**NADH-quinone oxidoreductase subunit F (nuoF), Streptomyces coelicolor [Q9XAQ9]**

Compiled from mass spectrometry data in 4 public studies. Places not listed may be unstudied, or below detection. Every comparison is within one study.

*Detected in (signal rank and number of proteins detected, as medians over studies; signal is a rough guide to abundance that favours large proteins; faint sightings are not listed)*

- cultured cells: rank 790 of 1900 (4 studies, 400 to 1200)

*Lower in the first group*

- Streptomyces coelicolor colonies grown on SFM agar | strain 2H1A vs wild type | 2.4x (n=3)
- Streptomyces coelicolor colonies grown on SFM agar | strain 2H1I vs wild type | 3x (n=3)
- Streptomyces coelicolor colonies grown on SFM agar | strain 8H1B vs wild type | 2.3x (n=3)
- Streptomyces coelicolor colonies grown on SFM agar | strain 9H1A vs wild type | 2.8x (n=3)
- Streptomyces coelicolor colonies grown on SFM agar | strain 9H1B vs wild type | 2.4x (n=3)